# Branched chain keto acid dehydrogenase E1 subunit beta (BCKDHB), Chlorocebus sabaeus [A0A0D9RXV4]

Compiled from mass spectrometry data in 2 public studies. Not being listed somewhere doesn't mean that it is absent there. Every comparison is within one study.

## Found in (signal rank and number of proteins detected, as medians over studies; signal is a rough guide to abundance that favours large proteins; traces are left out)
• COS-7 cells: rank 3300 of 7900 (1 study)
• Vero E6 cells: rank 3100 of 6100 (1 study)
• Vero E6 cells (Chlorocebus sabaeus with Severe acute respiratory syndrome coronavirus 2): rank 3200 of 6100 (1 study)